## Drosophila melanogaster Dmel\CG7536 – LD30826p [Q9VWZ2]

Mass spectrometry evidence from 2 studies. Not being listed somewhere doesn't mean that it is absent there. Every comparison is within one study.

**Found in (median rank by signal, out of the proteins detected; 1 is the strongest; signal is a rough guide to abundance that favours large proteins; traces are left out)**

prepupa — #2600 of 6900 (1 study)
larva — #3100 of 5000 (1 study)

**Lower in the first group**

P. entomophila infection (16 h) vs uninfected [dissected guts of adult female Drosophila melanogaster]: 1.8× (n=5)